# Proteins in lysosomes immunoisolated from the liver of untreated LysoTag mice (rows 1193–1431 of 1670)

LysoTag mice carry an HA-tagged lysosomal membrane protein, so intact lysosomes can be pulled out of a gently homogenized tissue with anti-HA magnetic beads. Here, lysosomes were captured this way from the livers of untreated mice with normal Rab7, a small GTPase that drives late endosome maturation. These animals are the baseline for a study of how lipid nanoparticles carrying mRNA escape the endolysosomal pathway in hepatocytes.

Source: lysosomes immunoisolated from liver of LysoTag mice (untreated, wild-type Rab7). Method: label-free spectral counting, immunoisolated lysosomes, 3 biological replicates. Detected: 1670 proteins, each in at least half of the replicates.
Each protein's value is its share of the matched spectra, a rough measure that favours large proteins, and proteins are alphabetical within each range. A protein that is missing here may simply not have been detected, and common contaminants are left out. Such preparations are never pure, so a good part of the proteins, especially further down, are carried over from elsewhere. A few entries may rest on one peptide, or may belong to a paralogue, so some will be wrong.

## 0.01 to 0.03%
Aadat – Kynurenine/alpha-aminoadipate aminotransferase, mitochondrial
Abca2 – ATP-binding cassette sub-family A member 2
Abcg2 – Broad substrate specificity ATP-binding cassette transporter ABCG2
Abhd12 – Lysophosphatidylserine lipase ABHD12
Acat2 – Acetyl-CoA acetyltransferase, cytosolic
Acat3 – acetyl-CoA C-acetyltransferase
Acot2 – Acyl-coenzyme A thioesterase 2, mitochondrial
Actr1a – Alpha-centractin
Actr1b – Beta-centractin
Adam10 – Disintegrin and metalloproteinase domain-containing protein 10
Adam9 – Disintegrin and metalloproteinase domain-containing protein 9
Adgre1 – Adhesion G protein-coupled receptor E1
Agmat – Guanidino acid hydrolase, mitochondrial
Agmo – Alkylglycerol monooxygenase
Ahnak – AHNAK nucleoprotein (desmoyokin)
Amdhd1 – Probable imidazolonepropionase
Apoc1 – Apolipoprotein C-I
Apoc3 – Apolipoprotein C-III
Apod – Apolipoprotein D
Apof – Apolipoprotein F
Arfip1 – Arfaptin-1
Arhgdia – Rho GDP-dissociation inhibitor 1
Arpc1b – Actin-related protein 2/3 complex subunit 1B
Arpc2 – Actin-related protein 2/3 complex subunit 2
Arpc3 – Actin-related protein 2/3 complex subunit 3
Arrb1 – Beta-arrestin-1
Atl3 – Atlastin-3
Atp5f1d – ATP synthase F(1) complex subunit delta, mitochondrial
Atp5mf – ATP synthase F(0) complex subunit f, mitochondrial
Atp5mg – ATP synthase F(0) complex subunit g, mitochondrial
Atp6v1d – V-type proton ATPase subunit D
Atrn – Attractin
B2m – Beta-2-microglobulin
B3galt6 – Beta-1,3-galactosyltransferase 6
Bsdc1 – BSD domain-containing protein 1
C1qbp – Complement component 1 Q subcomponent-binding protein, mitochondrial
C8b – Complement component C8 beta chain
Cavin2 – Caveolae-associated protein 2
Ccz1 – Vacuolar fusion protein CCZ1 homolog
Cd82 – CD82 antigen
Cdh1 – Cadherin-1
Cdh2 – Cadherin-2
Cemip2 – Cell surface hyaluronidase
Cfi – Complement factor I
Chdh – Choline dehydrogenase, mitochondrial
Chmp6 – Charged multivesicular body protein 6
Cldn3 – Claudin-3
Cln3 – Battenin
Colgalt1 – Procollagen galactosyltransferase 1
Copb1 – Coatomer subunit beta
Cyp2a22 – Cytochrome P450
Cyp4b1 – Cytochrome P450 4B1
Cyp4f14 – Leukotriene-B4 omega-hydroxylase 3
Ddb1 – DNA damage-binding protein 1
Dnajc3 – DnaJ homolog subfamily C member 3
Dock10 – Dedicator of cytokinesis protein 10
Dram2 – DNA damage-regulated autophagy modulator protein 2
Dsc2 – Desmocollin-2
Dync1li2 – Cytoplasmic dynein 1 light intermediate chain 2
Ebp – 3-beta-hydroxysteroid-Delta(8),Delta(7)-isomerase
Echdc2 – Enoyl-CoA hydratase domain-containing protein 2, mitochondrial
Eif2s1 – Eukaryotic translation initiation factor 2 subunit 1
Eif3c – Eukaryotic translation initiation factor 3 subunit C
Eif3e – Eukaryotic translation initiation factor 3 subunit E
Eif5a – Eukaryotic translation initiation factor 5A-1
Eif6 – Eukaryotic translation initiation factor 6
Eloc – Elongin-C
Epn1 – Epsin-1
Ermp1 – Endoplasmic reticulum metallopeptidase 1
F5 – Coagulation factor V
Fcgr2 – Low affinity immunoglobulin gamma Fc region receptor II
Flnb – Filamin-B
Flot2 – Flotillin-2
Fn3k – Fructosamine-3-kinase
Galnt4 – Polypeptide N-acetylgalactosaminyltransferase 4
Gclc – Glutamate--cysteine ligase catalytic subunit
Gdap2 – Ganglioside-induced differentiation-associated protein 2
Ggcx – Vitamin K-dependent gamma-carboxylase
Glce – D-glucuronyl C5-epimerase
Glod4 – Glyoxalase domain-containing protein 4
Gls2 – Glutaminase liver isoform, mitochondrial
Gosr2 – Golgi SNAP receptor complex member 2
Gpatch1 – G patch domain-containing protein 1
Gpc4 – Glypican-4
Gpd2 – Glycerol-3-phosphate dehydrogenase, mitochondrial
Gpr180 – Integral membrane protein GPR180
Gsta1 – Glutathione S-transferase A1
Gstm3 – Glutathione S-transferase Mu 3
Gstt1 – Glutathione S-transferase theta-1
H2-Q8 – H-2 class I histocompatibility antigen, Q8 alpha chain
Hgfac – Hepatocyte growth factor activator serine protease
Hnrnpa2b1 – Heterogeneous nuclear ribonucleoproteins A2/B1
Hprt1 – Hypoxanthine-guanine phosphoribosyltransferase
Hsd17b7 – 3-keto-steroid reductase/17-beta-hydroxysteroid dehydrogenase 7
Hspa4 – Heat shock 70 kDa protein 4
Hspg2 – Basement membrane-specific heparan sulfate proteoglycan core protein
Htt – Huntingtin
Idh3a – Isocitrate dehydrogenase [NAD] subunit alpha, mitochondrial
Igkv1-135 – Immunoglobulin kappa variable 1-135
Il6st – Interleukin-6 receptor subunit beta
Itgb5 – Integrin beta-5
Jak1 – Tyrosine-protein kinase JAK1
Kiaa0319l – Dyslexia-associated protein KIAA0319-like protein
Klkb1 – Plasma kallikrein
Lbp – Lipopolysaccharide-binding protein
Lcat – Phosphatidylcholine-sterol acyltransferase
Lipc – Hepatic triacylglycerol lipase
Lipo3 – Lipase
Lman2l – VIP36-like protein
Lrpap1 – Alpha-2-macroglobulin receptor-associated protein
Lrpprc – Leucine-rich PPR motif-containing protein, mitochondrial
Map1lc3b – Microtubule-associated protein 1 light chain 3 beta
Mettl26 – Methyltransferase-like 26
Mia3 – Transport and Golgi organization protein 1 homolog
Mpp1 – 55 kDa erythrocyte membrane protein
Mtmr9 – Myotubularin-related protein 9
Myo1c – Unconventional myosin-Ic
Nap1l1 – Nucleosome assembly protein 1-like 1
Nceh1 – Neutral cholesterol ester hydrolase 1
Ndufa4 – Cytochrome c oxidase subunit NDUFA4
Ndufv2 – NADH dehydrogenase [ubiquinone] flavoprotein 2, mitochondrial
Neu3 – Sialidase-3
Nherf1 – Na(+)/H(+) exchange regulatory cofactor NHE-RF1
Nomo1 – BOS complex subunit NOMO1
Nqo2 – Ribosyldihydronicotinamide dehydrogenase [quinone]
Ostf1 – Osteoclast-stimulating factor 1
P01638 – Ig kappa chain V-V region L6
Papss2 – Bifunctional 3'-phosphoadenosine 5'-phosphosulfate synthase 2
Pcbd1 – Pterin-4-alpha-carbinolamine dehydratase
Pcbp2 – Poly(rC)-binding protein 2
Pcdh1 – Protocadherin 1
Pdhb – Pyruvate dehydrogenase E1 component subunit beta, mitochondrial
Pdia5 – Protein disulfide-isomerase A5
Pex11g – Peroxisomal membrane protein 11C
Plscr2 – Phospholipid scramblase 2
Plscr3 – Phospholipid scramblase 3
Preb – Guanine nucleotide-exchange factor SEC12
Prep – Prolyl endopeptidase
Prkaca – cAMP-dependent protein kinase catalytic subunit alpha
Prkar2a – cAMP-dependent protein kinase type II-alpha regulatory subunit
Prlr – Prolactin receptor
Psen1 – Presenilin-1
Psma3 – Proteasome subunit alpha type-3
Psmb10 – Proteasome subunit beta type-10
Psmb2 – Proteasome subunit beta type-2
Psmb6 – Proteasome subunit beta type-6
Psmc6 – 26S proteasome regulatory subunit 10B
Psmd1 – 26S proteasome non-ATPase regulatory subunit 1
Pter – N-acetyltaurine hydrolase
Ptprd – Receptor-type tyrosine-protein phosphatase delta
Ptprj – Receptor-type tyrosine-protein phosphatase eta
Pttg1ip – Pituitary tumor-transforming gene 1 protein-interacting protein
Pura – Transcriptional activator protein Pur-alpha
Purb – Transcriptional regulator protein Pur-beta
Qsox2 – Sulfhydryl oxidase 2
Rab12 – Ras-related protein Rab-12
Rac2 – Ras-related C3 botulinum toxin substrate 2
Ran – GTP-binding nuclear protein Ran
Rangap1 – Ran GTPase-activating protein 1
Rasip1 – Ras-interacting protein 1
Rdh11 – Retinol dehydrogenase 11
Reep6 – Receptor expression-enhancing protein 6
Rnh1 – Ribonuclease inhibitor
Rpl11 – Large ribosomal subunit protein uL5
Rpl13 – Large ribosomal subunit protein eL13
Rpl14 – Large ribosomal subunit protein eL14
Rpl15 – Large ribosomal subunit protein eL15
Rpl24 – Large ribosomal subunit protein eL24
Rpl30 – Large ribosomal subunit protein eL30
Rplp1 – Large ribosomal subunit protein P1
Rps13 – Small ribosomal subunit protein uS15
Rps15 – Small ribosomal subunit protein uS19
Rps16 – Small ribosomal subunit protein uS9
Rps18 – Small ribosomal subunit protein uS13
Rps27l – Small ribosomal subunit protein eS27-like
Rps8 – Small ribosomal subunit protein eS8
Rtn4 – Reticulon-4
Samm50 – Sorting and assembly machinery component 50 homolog
Sar1a – Small COPII coat GTPase SAR1A
Scamp2 – Secretory carrier-associated membrane protein 2
Sdcbp – Syntenin-1
Sec11a – Signal peptidase complex catalytic subunit SEC11A
Sec63 – Translocation protein SEC63 homolog
Sel1l – Protein sel-1 homolog 1
Selenof – Selenoprotein F
Serpina6 – Corticosteroid-binding globulin
Slc10a1 – Hepatic sodium/bile acid cotransporter
Slc17a5 – Sialin
Slc25a1 – Tricarboxylate transport protein, mitochondrial
Slc25a20 – Mitochondrial carnitine/acylcarnitine carrier protein
Slc30a5 – Proton-coupled zinc antiporter SLC30A5
Slc30a6 – Zinc transporter 6
Slc33a1 – Acetyl-coenzyme A transporter 1
Slc38a10 – Solute carrier family 38 member 10
Slc38a9 – Neutral amino acid transporter 9
Slc39a14 – Metal cation symporter ZIP14
Slc44a2 – Choline transporter-like protein 2
Slc9a8 – Sodium/hydrogen exchanger 8
Smg5 – Nonsense-mediated mRNA decay factor SMG5
Snx1 – Sorting nexin-1
Snx4 – Sorting nexin-4
Snx6 – Sorting nexin-6
Snx7 – Sorting nexin-7
Spcs2 – Signal peptidase complex subunit 2
Spcs3 – Signal peptidase complex subunit 3
Sqstm1 – Sequestosome-1
Srprb – Signal recognition particle receptor subunit beta
Ssr1 – Translocon-associated protein subunit alpha
Ssr4 – Translocon-associated protein subunit delta
Stard10 – START domain-containing protein 10
Steap3 – Metalloreductase STEAP3
Steap4 – Metalloreductase STEAP4
Stim1 – Stromal interaction molecule 1
Stx17 – Syntaxin-17
Stx4 – Syntaxin-4
Suox – Sulfite oxidase, mitochondrial
Tcp1 – T-complex protein 1 subunit alpha
Tgoln1 – Trans-Golgi network integral membrane protein 1
Tmed5 – Transmembrane emp24 domain-containing protein 5
Tmem135 – Transmembrane protein 135
Tmem167b – Protein kish-B
Tmem176a – Transmembrane protein 176A
Tmem205 – Transmembrane protein 205
Tmem219 – Insulin-like growth factor-binding protein 3 receptor
Tmem63a – Mechanosensitive cation channel TMEM63A
Tmx1 – Thioredoxin-related transmembrane protein 1
Tmx2 – Thioredoxin-related transmembrane protein 2
Trap1 – Heat shock protein 75 kDa, mitochondrial
Trmt112 – Multifunctional methyltransferase subunit TRM112-like protein
Ttn – Titin
Tuba4a – Tubulin alpha-4A chain
Txndc12 – Thioredoxin domain-containing protein 12
Ube2n – Ubiquitin-conjugating enzyme E2 N
Vamp4 – Vesicle-associated membrane protein 4
Vapb – Vesicle-associated membrane protein-associated protein B
Vcl – Vinculin
Vps26a – Vacuolar protein sorting-associated protein 26A
Wdr20 – WD repeat domain 20
Ywhah – 14-3-3 protein eta